# Candida albicans QCR6, Cytochrome b-c1 complex subunit 6, mitochondrial [A0A1D8PJT8]

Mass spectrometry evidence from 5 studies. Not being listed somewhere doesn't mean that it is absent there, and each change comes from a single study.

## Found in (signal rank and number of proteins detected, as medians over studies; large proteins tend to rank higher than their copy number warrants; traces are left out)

- cultured cells: #1800 of 3600 (3 studies, 690 to 1800)
- bone marrow-derived macrophages (Mus musculus with Candida albicans): #3700 of 9300 (1 study)

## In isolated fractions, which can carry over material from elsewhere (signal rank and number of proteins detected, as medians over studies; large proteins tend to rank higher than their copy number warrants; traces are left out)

- cultured cells, mitochondria: #340 of 2000 (1 study)

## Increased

- YNB-NAG vs YNB minimal medium, in Candida albicans SC5314 cells: 2.6× (n=4)